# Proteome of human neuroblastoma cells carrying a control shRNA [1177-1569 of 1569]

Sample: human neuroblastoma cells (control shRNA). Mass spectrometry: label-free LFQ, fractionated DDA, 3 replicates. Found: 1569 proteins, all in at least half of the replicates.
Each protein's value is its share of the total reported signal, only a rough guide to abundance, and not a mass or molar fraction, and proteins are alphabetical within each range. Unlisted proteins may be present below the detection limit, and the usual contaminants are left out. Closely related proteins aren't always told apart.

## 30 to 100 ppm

| gene name | protein id | name |
| --- | --- | --- |
| AAR2 | Q9Y312 | Protein AAR2 homolog |
| ABHD10 | Q9NUJ1 | Palmitoyl-protein thioesterase ABHD10, mitochondrial |
| ACAD9 | Q9H845 | Complex I assembly factor ACAD9, mitochondrial |
| ACBD3 | Q9H3P7 | Golgi resident protein GCP60 |
| AGPS | O00116 | Alkyldihydroxyacetonephosphate synthase, peroxisomal |
| AKAP1 | Q92667 | A-kinase anchor protein 1, mitochondrial |
| ANKRD17 | O75179 | Ankyrin repeat domain-containing protein 17 |
| APMAP | Q9HDC9 | Adipocyte plasma membrane-associated protein |
| APOO | Q9BUR5 | MICOS complex subunit MIC26 |
| ARPC1B | O15143 | Actin-related protein 2/3 complex subunit 1B |
| ARPC5L | Q9BPX5 | Actin-related protein 2/3 complex subunit 5-like protein |
| ASPSCR1 | Q9BZE9 | Tether containing UBX domain for GLUT4 |
| ATG4B | Q9Y4P1 | Cysteine protease ATG4B |
| ATRX | P46100 | Transcriptional regulator ATRX |
| BAZ2A | Q9UIF9 | Bromodomain adjacent to zinc finger domain protein 2A |
| BCL2L13 | Q9BXK5 | Bcl-2-like protein 13 |
| BRD2 | P25440 | Bromodomain-containing protein 2 |
| CCNL1 | Q9UK58 | Cyclin-L1 |
| CDK5 | Q00535 | Cyclin-dependent kinase 5 |
| CDK5RAP3 | Q96JB5 | CDK5 regulatory subunit-associated protein 3 |
| CDK9 | P50750 | Cyclin-dependent kinase 9 |
| CDKN2AIP | Q9NXV6 | CDKN2A-interacting protein |
| CENPF | P49454 | Centromere protein F |
| CENPH | Q9H3R5 | Centromere protein H |
| CHAF1A | Q13111 | Chromatin assembly factor 1 subunit A |
| CHCHD3 | Q9NX63 | MICOS complex subunit MIC19 |
| CHCHD4 | Q8N4Q1 | Mitochondrial intermembrane space import and assembly protein 40 |
| CHD3 | Q12873 | Chromodomain-helicase-DNA-binding protein 3 |
| CHD8 | Q9HCK8 | Chromodomain-helicase-DNA-binding protein 8 |
| CLASP1 | Q7Z460 | CLIP-associating protein 1 |
| CMPK1 | P30085 | UMP-CMP kinase |
| CNOT1 | A5YKK6 | CCR4-NOT transcription complex subunit 1 |
| COIL | P38432 | Coilin |
| COPB2 | P35606 | Coatomer subunit beta' |
| COQ9 | O75208 | Ubiquinone biosynthesis protein COQ9, mitochondrial |
| CPSF3 | Q9UKF6 | Cleavage and polyadenylation specificity factor subunit 3 |
| CRNKL1 | Q9BZJ0 | Crooked neck-like protein 1 |
| CUL1 | Q13616 | Cullin-1 |
| CUL3 | Q13618 | Cullin-3 |
| CYFIP1 | Q7L576 | Cytoplasmic FMR1-interacting protein 1 |
| CZIB | Q9NWV4 | CXXC motif containing zinc binding protein |
| DDAH2 | O95865 | Putative hydrolase DDAH2 |
| DDX10 | Q13206 | Probable ATP-dependent RNA helicase DDX10 |
| DDX27 | Q96GQ7 | Probable ATP-dependent RNA helicase DDX27 |
| DHX16 | O60231 | Pre-mRNA-splicing factor ATP-dependent RNA helicase DHX16 |
| DHX36 | Q9H2U1 | ATP-dependent DNA/RNA helicase DHX36 |
| DIAPH1 | O60610 | Protein diaphanous homolog 1 |
| DMAP1 | Q9NPF5 | DNA methyltransferase 1-associated protein 1 |
| DNMT3A | Q9Y6K1 | DNA (cytosine-5)-methyltransferase 3A |
| DNTTIP2 | Q5QJE6 | Deoxynucleotidyltransferase terminal-interacting protein 2 |
| EDC4 | Q6P2E9 | Enhancer of mRNA-decapping protein 4 |
| EHMT2 | Q96KQ7 | Histone-lysine N-methyltransferase EHMT2 |
| EIF2B4 | Q9UI10 | Translation initiation factor eIF2B subunit delta |
| EIF4G3 | O43432 | Eukaryotic translation initiation factor 4 gamma 3 |
| ELAVL2 | Q12926 | ELAV-like protein 2 |
| ELOC | Q15369 | Elongin-C |
| ELP1 | O95163 | Elongator complex protein 1 |
| ELP2 | Q6IA86 | Elongator complex protein 2 |
| EPS15L1 | Q9UBC2 | Epidermal growth factor receptor substrate 15-like 1 |
| ERP44 | Q9BS26 | Endoplasmic reticulum resident protein 44 |
| EXOC4 | Q96A65 | Exocyst complex component 4 |
| EYA3 | Q99504 | Protein phosphatase EYA3 |
| FARP1 | Q9Y4F1 | FERM, ARHGEF and pleckstrin domain-containing protein 1 |
| FERMT2 | Q96AC1 | Fermitin family homolog 2 |
| FIP1L1 | Q6UN15 | Pre-mRNA 3'-end-processing factor FIP1 |
| FLNB | O75369 | Filamin-B |
| FRS2 | Q8WU20 | Fibroblast growth factor receptor substrate 2 |
| GAPVD1 | Q14C86 | GTPase-activating protein and VPS9 domain-containing protein 1 |
| GATAD2A | Q86YP4 | Transcriptional repressor p66-alpha |
| GBF1 | Q92538 | Golgi-specific brefeldin A-resistance guanine nucleotide exchange factor 1 |
| GIGYF2 | Q6Y7W6 | GRB10-interacting GYF protein 2 |
| GMFB | P60983 | Glia maturation factor beta |
| GNL2 | Q13823 | Nucleolar GTP-binding protein 2 |
| GOLM1 | Q8NBJ4 | Golgi membrane protein 1 |
| GOPC | Q9HD26 | Golgi-associated PDZ and coiled-coil motif-containing protein |
| GPKOW | Q92917 | G-patch domain and KOW motifs-containing protein |
| GRIPAP1 | Q4V328 | GRIP1-associated protein 1 |
| GSK3A | P49840 | Glycogen synthase kinase-3 alpha |
| GTF2E1 | P29083 | General transcription factor IIE subunit 1 |
| HBS1L | Q9Y450 | HBS1-like protein |
| HEATR1 | Q9H583 | HEAT repeat-containing protein 1 |
| HELLS | Q9NRZ9 | Lymphoid-specific helicase |
| HIBCH | Q6NVY1 | 3-hydroxyisobutyryl-CoA hydrolase, mitochondrial |
| HK2 | P52789 | Hexokinase-2 |
| HNRNPLL | Q8WVV9 | Heterogeneous nuclear ribonucleoprotein L-like |
| HSPA4L | O95757 | Heat shock 70 kDa protein 4L |
| HSPBP1 | Q9NZL4 | Hsp70-binding protein 1 |
| IDH3A | P50213 | Isocitrate dehydrogenase [NAD] subunit alpha, mitochondrial |
| KDM2B | Q8NHM5 | Lysine-specific demethylase 2B |
| KLC2 | Q9H0B6 | Kinesin light chain 2 |
| KLC4 | Q9NSK0 | Kinesin light chain 4 |
| KPNA1 | P52294 | Importin subunit alpha-5 |
| LAMC1 | P11047 | Laminin subunit gamma-1 |
| LIG1 | P18858 | DNA ligase 1 |
| LIG3 | P49916 | DNA ligase 3 |
| LNPK | Q9C0E8 | Endoplasmic reticulum junction formation protein lunapark |
| LPIN1 | Q14693 | Phosphatidate phosphatase LPIN1 |
| LRBA | P50851 | Lipopolysaccharide-responsive and beige-like anchor protein |
| LRRFIP1 | Q32MZ4 | Leucine-rich repeat flightless-interacting protein 1 |
| MAGED2 | Q9UNF1 | Melanoma-associated antigen D2 |
| MAPK8IP3 | Q9UPT6 | C-Jun-amino-terminal kinase-interacting protein 3 |
| MARK2 | Q7KZI7 | Serine/threonine-protein kinase MARK2 |
| MAX | P61244 | Protein max |
| METTL3 | Q86U44 | N(6)-adenosine-methyltransferase catalytic subunit METTL3 |
| MEX3A | A1L020 | RNA-binding protein MEX3A |
| MFAP1 | P55081 | Microfibrillar-associated protein 1 |
| MIA3 | Q5JRA6 | Transport and Golgi organization protein 1 homolog |
| MICAL1 | Q8TDZ2 | [F-actin]-monooxygenase MICAL1 |
| MKI67 | P46013 | Proliferation marker protein Ki-67 |
| MLXIP | Q9HAP2 | MLX-interacting protein |
| MPHOSPH10 | O00566 | U3 small nucleolar ribonucleoprotein protein MPP10 |
| MRPS31 | Q92665 | Small ribosomal subunit protein mS31 |
| MTAP | Q13126 | S-methyl-5'-thioadenosine phosphorylase |
| MYCN | P04198 | N-myc proto-oncogene protein |
| NAA10 | P41227 | N-alpha-acetyltransferase 10 |
| NCAPD2 | Q15021 | Condensin complex subunit 1 |
| NCKAP1 | Q9Y2A7 | Nck-associated protein 1 |
| NELFA | Q9H3P2 | Negative elongation factor A |
| NELFB | Q8WX92 | Negative elongation factor B |
| NELFE | P18615 | Negative elongation factor E |
| NLE1 | Q9NVX2 | Notchless protein homolog 1 |
| NOP14 | P78316 | Nucleolar protein 14 |
| NUDCD3 | Q8IVD9 | NudC domain-containing protein 3 |
| NUP188 | Q5SRE5 | Nucleoporin NUP188 |
| NUP210 | Q8TEM1 | Nuclear pore membrane glycoprotein 210 |
| NUP54 | Q7Z3B4 | Nucleoporin p54 |
| NUSAP1 | Q9BXS6 | Nucleolar and spindle-associated protein 1 |
| NXF1 | Q9UBU9 | Nuclear RNA export factor 1 |
| NXN | Q6DKJ4 | Nucleoredoxin |
| PAIP1 | Q9H074 | Polyadenylate-binding protein-interacting protein 1 |
| PC | P11498 | Pyruvate carboxylase, mitochondrial |
| PCK2 | Q16822 | Phosphoenolpyruvate carboxykinase [GTP], mitochondrial |
| PDCL3 | Q9H2J4 | Phosducin-like protein 3 |
| PDLIM5 | Q96HC4 | PDZ and LIM domain protein 5 |
| PDS5B | Q9NTI5 | Sister chromatid cohesion protein PDS5 homolog B |
| PFKL | P17858 | ATP-dependent 6-phosphofructokinase, liver type |
| PFKP | Q01813 | ATP-dependent 6-phosphofructokinase, platelet type |
| PLCG1 | P19174 | 1-phosphatidylinositol 4,5-bisphosphate phosphodiesterase gamma-1 |
| PNPT1 | Q8TCS8 | Polyribonucleotide nucleotidyltransferase 1, mitochondrial |
| POLD3 | Q15054 | DNA polymerase delta subunit 3 |
| POLR2A | P24928 | DNA-directed RNA polymerase II subunit RPB1 |
| POR | P16435 | NADPH--cytochrome P450 reductase |
| PPAN | Q9NQ55 | Suppressor of SWI4 1 homolog |
| PPP1R10 | Q96QC0 | Serine/threonine-protein phosphatase 1 regulatory subunit 10 |
| PPP1R12A | O14974 | Protein phosphatase 1 regulatory subunit 12A |
| PPP1R8 | Q12972 | Nuclear inhibitor of protein phosphatase 1 |
| PPP6R3 | Q5H9R7 | Serine/threonine-protein phosphatase 6 regulatory subunit 3 |
| PRCC | Q92733 | Proline-rich protein PRCC |
| PRKAR1A | P10644 | cAMP-dependent protein kinase type I-alpha regulatory subunit |
| PROX1 | Q92786 | Prospero homeobox protein 1 |
| PRRC2A | P48634 | Protein PRRC2A |
| PSME2 | Q9UL46 | Proteasome activator complex subunit 2 |
| PTPA | Q15257 | Serine/threonine-protein phosphatase 2A activator |
| PTPN1 | P18031 | Tyrosine-protein phosphatase non-receptor type 1 |
| PTPN12 | Q05209 | Tyrosine-protein phosphatase non-receptor type 12 |
| PURB | Q96QR8 | Transcriptional regulator protein Pur-beta |
| PUS1 | Q9Y606 | Pseudouridylate synthase 1 homolog |
| RAB3GAP2 | Q9H2M9 | Rab3 GTPase-activating protein non-catalytic subunit |
| RABGAP1 | Q9Y3P9 | Rab GTPase-activating protein 1 |
| RAD50 | Q92878 | DNA repair protein RAD50 |
| RANBP3 | Q9H6Z4 | Ran-binding protein 3 |
| RAP1GDS1 | P52306 | Rap1 GTPase-GDP dissociation stimulator 1 |
| RBM12 | Q9NTZ6 | RNA-binding protein 12 |
| RBM15 | Q96T37 | RNA-binding protein 15 |
| RBM19 | Q9Y4C8 | Probable RNA-binding protein 19 |
| RBM26 | Q5T8P6 | RNA-binding protein 26 |
| RELA | Q04206 | Transcription factor p65 |
| RHOT2 | Q8IXI1 | Mitochondrial Rho GTPase 2 |
| RIF1 | Q5UIP0 | Telomere-associated protein RIF1 |
| RNPEP | Q9H4A4 | Aminopeptidase B |
| RPRD2 | Q5VT52 | Regulation of nuclear pre-mRNA domain-containing protein 2 |
| RRM1 | P23921 | Ribonucleoside-diphosphate reductase large subunit |
| RTF1 | Q92541 | RNA polymerase-associated protein RTF1 homolog |
| SARS2 | Q9NP81 | Serine--tRNA ligase, mitochondrial |
| SART1 | O43290 | U4/U6.U5 tri-snRNP-associated protein 1 |
| SCAF4 | O95104 | SR-related and CTD-associated factor 4 |
| SCAMP3 | O14828 | Secretory carrier-associated membrane protein 3 |
| SEC16A | O15027 | Protein transport protein Sec16A |
| SEC23A | Q15436 | Protein transport protein Sec23A |
| SEC23B | Q15437 | Protein transport protein Sec23B |
| SH3BGRL3 | Q9H299 | SH3 domain-binding glutamic acid-rich-like protein 3 |
| SHC1 | P29353 | SHC-transforming protein 1 |
| SIN3A | Q96ST3 | Paired amphipathic helix protein Sin3a |
| SLC25A33/SLC25A36 | Q9BSK2 | Solute carrier family 25 member 33 |
| SLC4A1AP | Q9BWU0 | Kanadaptin |
| SLTM | Q9NWH9 | SAFB-like transcription modulator |
| SMARCD1 | Q96GM5 | SWI/SNF-related matrix-associated actin-dependent regulator of chromatin subfamily D member 1 |
| SMNDC1 | O75940 | Survival of motor neuron-related-splicing factor 30 |
| SMU1 | Q2TAY7 | WD40 repeat-containing protein SMU1 |
| SP3 | Q02447 | Transcription factor Sp3 |
| SPTBN2 | O15020 | Spectrin beta chain, non-erythrocytic 2 |
| SQSTM1 | Q13501 | Sequestosome-1 |
| STAM | Q92783 | Signal transducing adapter molecule 1 |
| STX12 | Q86Y82 | Syntaxin-12 |
| STXBP1 | P61764 | Syntaxin-binding protein 1 |
| SUPT6H | Q7KZ85 | Transcription elongation factor SPT6 |
| SYAP1 | Q96A49 | Synapse-associated protein 1 |
| SYMPK | Q92797 | Symplekin |
| SZRD1 | Q7Z422 | SUZ RNA-binding domain-containing |
| TAOK1/TAOK3 | Q7L7X3 | Serine/threonine-protein kinase TAO1 |
| TCF20 | Q9UGU0 | Transcription factor 20 |
| TDRKH | Q9Y2W6 | Tudor and KH domain-containing protein |
| TERF2 | Q15554 | Telomeric repeat-binding factor 2 |
| TEX10 | Q9NXF1 | Testis-expressed protein 10 |
| THOC1 | Q96FV9 | THO complex subunit 1 |
| TIA1 | P31483 | Cytotoxic granule associated RNA binding protein TIA1 |
| TLE3 | Q04726 | Transducin-like enhancer protein 3 |
| TM9SF4 | Q92544 | Transmembrane 9 superfamily member 4 |
| TMEM209 | Q96SK2 | Transmembrane protein 209 |
| TMX2 | Q9Y320 | Thioredoxin-related transmembrane protein 2 |
| TOE1 | Q96GM8 | Target of EGR1 protein 1 |
| TP53RK | Q96S44 | EKC/KEOPS complex subunit TP53RK |
| TRRAP | Q9Y4A5 | Transformation/transcription domain-associated protein |
| UBE2M | P61081 | NEDD8-conjugating enzyme Ubc12 |
| UBE2O | Q9C0C9 | (E3-independent) E2 ubiquitin-conjugating enzyme |
| UBE2S | Q16763 | Ubiquitin-conjugating enzyme E2 S |
| UBE2T | Q9NPD8 | Ubiquitin-conjugating enzyme E2 T |
| USP15 | Q9Y4E8 | Ubiquitin carboxyl-terminal hydrolase 15 |
| USP48 | Q86UV5 | Ubiquitin carboxyl-terminal hydrolase 48 |
| UTP20 | O75691 | Small subunit processome component 20 homolog |
| UTP3 | Q9NQZ2 | Something about silencing protein 10 |
| VPS33A | Q96AX1 | Vacuolar protein sorting-associated protein 33A |
| WAC | Q9BTA9 | WW domain-containing adapter protein with coiled-coil |
| WASL | O00401 | Actin nucleation-promoting factor WASL |
| WDHD1 | O75717 | WD repeat and HMG-box DNA-binding protein 1 |
| WDR46 | O15213 | WD repeat-containing protein 46 |
| XPO7 | Q9UIA9 | Exportin-7 |
| ZC3H14 | Q6PJT7 | Zinc finger CCCH domain-containing protein 14 |
| ZC3H4 | Q9UPT8 | Zinc finger CCCH domain-containing protein 4 |
| ZMYM2 | Q9UBW7 | Zinc finger MYM-type protein 2 |
| ZNF326 | Q5BKZ1 | DBIRD complex subunit ZNF326 |
| ZNF462 | Q96JM2 | Zinc finger protein 462 |
| ZNF646 | O15015 | Zinc finger protein 646 |

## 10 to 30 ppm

| symbol | accession | description |
| --- | --- | --- |
| ADD3 | Q9UEY8 | Gamma-adducin |
| ADPRS | Q9NX46 | ADP-ribosylhydrolase ARH3 |
| AGAP3 | Q96P47 | Arf-GAP with GTPase, ANK repeat and PH domain-containing protein 3 |
| AKAP13 | Q12802 | A-kinase anchor protein 13 |
| ANKLE2 | Q86XL3 | Ankyrin repeat and LEM domain-containing protein 2 |
| APP | P05067 | Amyloid-beta precursor protein |
| ARHGEF7 | Q14155 | Rho guanine nucleotide exchange factor 7 |
| ARMC6 | Q6NXE6 | Armadillo repeat-containing protein 6 |
| ATF2 | P15336 | Cyclic AMP-dependent transcription factor ATF-2 |
| ATP13A1 | Q9HD20 | Endoplasmic reticulum transmembrane helix translocase |
| ATP6V0A1 | Q93050 | V-type proton ATPase 116 kDa subunit a 1 |
| ATP6V1H | Q9UI12 | V-type proton ATPase subunit H |
| ATXN2 | Q99700 | Ataxin-2 |
| AUP1 | Q9Y679 | Lipid droplet-regulating VLDL assembly factor AUP1 |
| BAG6 | P46379 | Large proline-rich protein BAG6 |
| BDH2 | Q9BUT1 | Dehydrogenase/reductase SDR family member 6 |
| BICD2 | Q8TD16 | Protein bicaudal D homolog 2 |
| BOD1L1 | Q8NFC6 | Biorientation of chromosomes in cell division protein 1-like 1 |
| BPTF | Q12830 | Nucleosome-remodeling factor subunit BPTF |
| BRD4 | O60885 | Bromodomain-containing protein 4 |
| BUB1B | O60566 | Mitotic checkpoint serine/threonine-protein kinase BUB1 beta |
| CARMIL2 | Q6F5E8 | Capping protein, Arp2/3 and myosin-I linker protein 2 |
| CBX8 | Q9HC52 | Chromobox protein homolog 8 |
| CCDC6 | Q16204 | Coiled-coil domain-containing protein 6 |
| CCDC86 | Q9H6F5 | Coiled-coil domain-containing protein 86 |
| CDCA5 | Q96FF9 | Sororin |
| CHD7 | Q9P2D1 | Chromodomain-helicase-DNA-binding protein 7 |
| CHGA | P10645 | Chromogranin-A |
| CHTF18 | Q8WVB6 | Chromosome transmission fidelity protein 18 homolog |
| CLINT1 | Q14677 | Clathrin interactor 1 |
| CNOT11 | Q9UKZ1 | CCR4-NOT transcription complex subunit 11 |
| COG1 | Q8WTW3 | Conserved oligomeric Golgi complex subunit 1 |
| COG3 | Q96JB2 | Conserved oligomeric Golgi complex subunit 3 |
| COMMD1 | Q8N668 | COMM domain-containing protein 1 |
| CPSF1 | Q10570 | Cleavage and polyadenylation specificity factor subunit 1 |
| CRACD | Q6ZU35 | Capping protein-inhibiting regulator of actin dynamics |
| CSTF2T | Q9H0L4 | Cleavage stimulation factor subunit 2 tau variant |
| CTDSPL2 | Q05D32 | CTD small phosphatase-like protein 2 |
| CUX1 | P39880 | Homeobox protein cut-like 1 |
| DCAF13 | Q9NV06 | DDB1- and CUL4-associated factor 13 |
| DDX42 | Q86XP3 | ATP-dependent RNA helicase DDX42 |
| DDX55 | Q8NHQ9 | ATP-dependent RNA helicase DDX55 |
| DDX56 | Q9NY93 | Probable ATP-dependent RNA helicase DDX56 |
| DHX37 | Q8IY37 | Probable ATP-dependent RNA helicase DHX37 |
| DHX8 | Q14562 | ATP-dependent RNA helicase DHX8 |
| DIDO1 | Q9BTC0 | Death-inducer obliterator 1 |
| DIP2B | Q9P265 | Disco-interacting protein 2 homolog B |
| DNAJC21 | Q5F1R6 | DnaJ homolog subfamily C member 21 |
| DUS3L | Q96G46 | tRNA-dihydrouridine(47) synthase [NAD(P)(+)]-like |
| EHMT1 | Q9H9B1 | Histone-lysine N-methyltransferase EHMT1 |
| ELOA | Q14241 | Elongin-A |
| EMC1 | Q8N766 | ER membrane protein complex subunit 1 |
| EMG1 | Q92979 | Ribosomal RNA small subunit methyltransferase NEP1 |
| EXOC7 | Q9UPT5 | Exocyst complex component 7 |
| EXOC8 | Q8IYI6 | Exocyst complex component 8 |
| FAM107B | Q9H098 | Protein FAM107B |
| FANCD2 | Q9BXW9 | Fanconi anemia group D2 protein |
| FLYWCH2 | Q96CP2 | FLYWCH family member 2 |
| FNTA | P49354 | Protein farnesyltransferase/geranylgeranyltransferase type-1 subunit alpha |
| FXR2 | P51116 | RNA-binding protein FXR2 |
| GINS3 | Q9BRX5 | DNA replication complex GINS protein PSF3 |
| GINS4 | Q9BRT9 | DNA replication complex GINS protein SLD5 |
| GPALPP1 | Q8IXQ4 | GPALPP motifs-containing protein 1 |
| GPATCH4 | Q5T3I0 | G patch domain-containing protein 4 |
| GTF3C1 | Q12789 | General transcription factor 3C polypeptide 1 |
| HAUS6 | Q7Z4H7 | HAUS augmin-like complex subunit 6 |
| HECTD1 | Q9ULT8 | E3 ubiquitin-protein ligase HECTD1 |
| INTS7 | Q9NVH2 | Integrator complex subunit 7 |
| IPO8 | O15397 | Importin-8 |
| KCTD12 | Q96CX2 | BTB/POZ domain-containing protein KCTD12 |
| KDM3B | Q7LBC6 | Lysine-specific demethylase 3B |
| KRI1 | Q8N9T8 | Protein KRI1 homolog |
| LARP7 | Q4G0J3 | La-related protein 7 |
| LIMCH1 | Q9UPQ0 | LIM and calponin homology domains-containing protein 1 |
| LSM14B | Q9BX40 | Protein LSM14 homolog B |
| MARK3 | P27448 | MAP/microtubule affinity-regulating kinase 3 |
| MEN1 | O00255 | Menin |
| MEPCE | Q7L2J0 | 7SK snRNA methylphosphate capping enzyme |
| MGA | Q8IWI9 | MAX gene-associated protein |
| MPRIP | Q6WCQ1 | Myosin phosphatase Rho-interacting protein |
| MRE11 | P49959 | Double-strand break repair protein MRE11 |
| MRPL37 | Q9BZE1 | Large ribosomal subunit protein mL37 |
| MTHFD1L | Q6UB35 | Monofunctional C1-tetrahydrofolate synthase, mitochondrial |
| MTX1 | Q13505 | Metaxin-1 |
| MYCBP2 | O75592 | E3 ubiquitin-protein ligase MYCBP2 |
| NCAM1 | P13591 | Neural cell adhesion molecule 1 |
| NDUFB8 | O95169 | NADH dehydrogenase [ubiquinone] 1 beta subcomplex subunit 8, mitochondrial |
| NSD3 | Q9BZ95 | Histone-lysine N-methyltransferase NSD3 |
| NUBP1 | P53384 | Cytosolic Fe-S cluster assembly factor NUBP1 |
| NUDT4/NUDT4B | Q9NZJ9 | Diphosphoinositol polyphosphate phosphohydrolase 2 |
| OGFR | Q9NZT2 | Opioid growth factor receptor |
| OSGEP | Q9NPF4 | tRNA N6-adenosine threonylcarbamoyltransferase |
| PDCD2L | Q9BRP1 | Programmed cell death protein 2-like |
| PDXP | Q96GD0 | Chronophin |
| PHIP | Q8WWQ0 | PH-interacting protein |
| PIK3R4 | Q99570 | Phosphoinositide 3-kinase regulatory subunit 4 |
| PLCB3 | Q01970 | 1-phosphatidylinositol 4,5-bisphosphate phosphodiesterase beta-3 |
| POLR1A | O95602 | DNA-directed RNA polymerase I subunit RPA1 |
| PPIL2 | Q13356 | RING-type E3 ubiquitin-protein ligase PPIL2 |
| PPP2R5D | Q14738 | Serine/threonine-protein phosphatase 2A 56 kDa regulatory subunit delta isoform |
| PREP | P48147 | Prolyl endopeptidase |
| PRRC2B | Q5JSZ5 | Protein PRRC2B |
| PWP1 | Q13610 | Periodic tryptophan protein 1 homolog |
| QSER1 | Q2KHR3 | Glutamine and serine-rich protein 1 |
| RACGAP1 | Q9H0H5 | Rac GTPase-activating protein 1 |
| RB1 | P06400 | Retinoblastoma-associated protein |
| RBBP5 | Q15291 | Retinoblastoma-binding protein 5 |
| RBFOX2/RBFOX3/RBFOX1 | O43251 | RNA binding protein fox-1 homolog 2 |
| RBM33 | Q96EV2 | RNA-binding protein 33 |
| RBM34 | P42696 | RNA-binding protein 34 |
| RNF20 | Q5VTR2 | E3 ubiquitin-protein ligase BRE1A |
| RPP38 | P78345 | Ribonuclease P protein subunit p38 |
| RYBP | Q8N488 | RING1 and YY1-binding protein |
| SAMD11 | Q96NU1 | Sterile alpha motif domain-containing protein 11 |
| SCAF1 | Q9H7N4 | Splicing factor, arginine/serine-rich 19 |
| SCFD1 | Q8WVM8 | Sec1 family domain-containing protein 1 |
| SCML2 | Q9UQR0 | Sex comb on midleg-like protein 2 |
| SCRIB | Q14160 | Protein scribble homolog |
| SDE2 | Q6IQ49 | Splicing regulator SDE2 |
| SF3B4 | Q15427 | Splicing factor 3B subunit 4 |
| SIRT5 | Q9NXA8 | NAD-dependent protein deacylase sirtuin-5, mitochondrial |
| SLC16A1 | P53985 | Monocarboxylate transporter 1 |
| SLU7 | O95391 | Pre-mRNA-splicing factor SLU7 |
| SMAP | O00193 | Small acidic protein |
| SNAPIN | O95295 | SNARE-associated protein Snapin |
| SPAG5 | Q96R06 | Sperm-associated antigen 5 |
| SPATS2 | Q86XZ4 | Spermatogenesis-associated serine-rich protein 2 |
| SPEN | Q96T58 | Msx2-interacting protein |
| SRPK2 | P78362 | SRSF protein kinase 2 |
| SUGP1 | Q8IWZ8 | SURP and G-patch domain-containing protein 1 |
| SYN1 | P17600 | Synapsin-1 |
| TAX1BP3 | O14907 | Tax1-binding protein 3 |
| TCF12 | Q99081 | Transcription factor 12 |
| TRIP12 | Q14669 | E3 ubiquitin-protein ligase TRIP12 |
| TRMT1 | Q9NXH9 | tRNA (guanine(26)-N(2))-dimethyltransferase |
| TRMT1L | Q7Z2T5 | tRNA (guanine(27)-N(2))-dimethyltransferase |
| TTC5 | Q8N0Z6 | Tetratricopeptide repeat protein 5 |
| UBE3A | Q05086 | Ubiquitin-protein ligase E3A |
| USP9X | Q93008 | Ubiquitin carboxyl-terminal hydrolase 9X |
| WASHC2A | Q641Q2 | WASH complex subunit 2A |
| WDR44 | Q5JSH3 | WD repeat-containing protein 44 |
| ZC3HAV1 | Q7Z2W4 | Zinc finger CCCH-type antiviral protein 1 |
| ZC3HC1 | Q86WB0 | Zinc finger C3HC-type protein 1 |
| ZFP91 | Q96JP5 | E3 ubiquitin-protein ligase ZFP91 |
| ZMYM4 | Q5VZL5 | Zinc finger MYM-type protein 4 |
| ZMYND8 | Q9ULU4 | MYND-type zinc finger-containing chromatin reader ZMYND8 |
| ZNF830 | Q96NB3 | Zinc finger protein 830 |
| ZWINT | O95229 | Outer kinetochore KNL1 complex subunit ZWINT |

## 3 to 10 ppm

| gene | accession | protein name |
| --- | --- | --- |
| AASDHPPT | Q9NRN7 | L-aminoadipate-semialdehyde dehydrogenase-phosphopantetheinyl transferase |
| BORCS6 | Q96GS4 | BLOC-1-related complex subunit 6 |
| CRABP2 | P29373 | Cellular retinoic acid-binding protein 2 |
| ERCC6L | Q2NKX8 | DNA excision repair protein ERCC-6-like |
| INF2 | Q27J81 | Inverted formin-2 |
| KIF4A/KIF4B | O95239 | Chromosome-associated kinesin KIF4A |
| PALM | O75781 | Paralemmin-1 |
| SLAIN2 | Q9P270 | SLAIN motif-containing protein 2 |
| SMARCAD1 | Q9H4L7 | SWI/SNF-related matrix-associated actin-dependent regulator of chromatin subfamily A containing DEAD/H box 1 |
| TGOLN2 | O43493 | Trans-Golgi network integral membrane protein 2 |
| WDR48 | Q8TAF3 | WD repeat-containing protein 48 |
| WDR91 | A4D1P6 | WD repeat-containing protein 91 |